## Schizosaccharomyces pombe SPAC19A8.14, Probable peptidyl-tRNA hydrolase 2 [O13830]

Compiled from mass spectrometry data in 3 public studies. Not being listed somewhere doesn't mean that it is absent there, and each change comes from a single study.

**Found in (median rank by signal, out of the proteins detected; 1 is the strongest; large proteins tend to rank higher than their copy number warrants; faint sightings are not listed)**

cultured cells | rank 2000 of 3600 (1 study)

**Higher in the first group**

culture medium of Schizosaccharomyces pombe cells grown in defined synthetic medium for 12 h | phosphate starvation for 12 h vs phosphate-replete medium | 1.9-fold (n=3)

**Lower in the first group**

fission yeast p41-nmt1:slp1 cells grown in EMM | thiamine (5 h, slp1 repression) vs 0 h | 1.7-fold (n=4)